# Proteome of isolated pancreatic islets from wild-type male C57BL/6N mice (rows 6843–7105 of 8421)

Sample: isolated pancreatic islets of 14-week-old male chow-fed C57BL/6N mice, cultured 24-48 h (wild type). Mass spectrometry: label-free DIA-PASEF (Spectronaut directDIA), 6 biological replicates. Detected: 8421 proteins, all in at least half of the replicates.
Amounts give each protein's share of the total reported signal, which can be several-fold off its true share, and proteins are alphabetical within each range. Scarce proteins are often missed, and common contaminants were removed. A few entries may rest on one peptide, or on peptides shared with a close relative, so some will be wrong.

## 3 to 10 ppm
• Abhd14a
• Abt1
• Acd
• Ache
• Acmsd
• Acot7
• Agtpbp1
• Ajm1
• Alas1
• Aldh1a1
• Aldh3b1
• Angpt2
• Ankrd27
• Ankzf1
• Ap4b1
• Arid3a
• Atf1
• Atp13a2
• Atrn
• Atxn1
• Azi2
• B4galt6
• Bbln
• Bend7
• Bltp1
• Bnip3l
• Brms1
• Casp2
• Casz1
• Ccnh
• Cdh4
• Cdk14
• Cdk17
• Ceacam1
• Cebpg
• Cep250
• Cep57
• Cep68
• Chmp4c
• Chpf
• Clcn2
• Cobl
• Coprs
• Crcp
• Csnk1g3
• Cspg4
• Cthrc1
• Dcp1b
• Ddx52
• Dgkg
• Dnajc16
• Dnm1
• Dnmbp
• Dok1
• Dolk
• Dtx2
• Eef2k
• Ehmt2
• Eif1b
• Emp3
• Enpp1
• Ep300
• Epm2a
• Ess2
• Exoc6
• Extl3
• F3
• Fbxl8
• Fcgrt
• Fdxacb1
• Fgd6
• Fgf12
• Fktn
• Flrt1
• Fmnl3
• Fmo1
• Fnbp1l
• Foxe3
• Frs2
• Gbp3
• Gpatch8
• Gpt2
• Haus5
• Hnmt
• Hsf2
• Hspbap1
• Ibtk
• Icmt
• Iftap
• Imp4
• Ing2
• Inmt
• Itgb2
• Itgb3
• Jade2
• Jmjd7
• Kank2
• Kcnma1
• Kdm5a
• Klhl11
• Kmt2a
• Kynu
• Lig1
• Lpcat4
• Lrrc7
• Lurap1
• Ly75
• Lyar
• Lyn
• Maea
• Magoh
• Mbp
• Mcub
• Med12
• Mettl25
• Mga
• Mknk1
• Mnt
• Morc3
• Mreg
• Mterf2
• Mthfsd
• Mtmr1
• Mtmr12
• Mtr
• Mtrf1
• Myd88
• Naip1
• Naip2
• Negr1
• Nes
• Nfkbib
• Nkrf
• Nme4
• Nostrin
• Nprl2
• Nr2c1
• Nrcam
• Nsd1
• Nubp1
• Nudt7
• Nxt2
• Ogg1
• Olfm3
• Ormdl2
• Otud3
• P3h1
• Pag1
• Pah
• Parp8
• Patj
• Pcgf1
• Pde4d
• Pecam1
• Phf21a
• Phf6
• Phrf1
• Pi4k2b
• Pias3
• Pik3ca
• Pkig
• Plekhf2
• Plekhg5
• Plxnb1
• Pmm1
• Pnpla2
• Poc5
• Polr1a
• Polr1g
• Polr3d
• Prph
• Ptgs1
• Pxdn
• Q3U6N9 – UPF0488 protein C8orf33 homolog
• Q3UE31 – Uncharacterized protein KIAA0930 homolog
• Q8BGC1 – UPF0489 protein C5orf22 homolog
• R3hcc1
• R3hdm2
• Rbm12b2
• Rbm33
• Rbm7
• Rbp3
• Rc3h1
• Reep4
• Rel
• Rfc1
• Rgp1
• Rgs3
• Ric8b
• Rims2
• Rpgrip1l
• Rpp25
• Rrp9
• Rsl24d1
• Rtf2
• Samtor
• Sap30bp
• Sash1
• Sdad1
• Serpina3n
• Setd2
• Sfswap
• Sgcb
• Sh3bgrl2
• Shb
• Sidt2
• Sipa1l1
• Ski
• Slc1a4
• Slc25a23
• Slc25a40
• Slc2a3
• Slc43a2
• Slc5a6
• Slc7a6os
• Smg6
• Smg9
• Smim14
• Snapc4
• Snph
• Snrnp27
• Snx25
• Spout1
• Sppl2a
• St8sia3
• Steap4
• Stk35
• Suds3
• Swap70
• Taf3
• Tbc1d31
• Tbl1xr1
• Tgfb1i1
• Tgfbrap1
• Timm8a1
• Tmem143
• Tnfsf12
• Tnk2
• Tox
• Tpk1
• Tprn
• Tubgcp4
• Twnk
• Txndc16
• Txnip
• Tyw1
• Ube2s
• Ubtd2
• Uimc1
• Upb1
• Urgcp
• Ush2A
• Usp3
• Utp23
• Utp25
• Whr1
• Wnk4
• Zbtb45
• Zdhhc6
• Zhx3
• Zkscan1
• Znf740
• Znrf1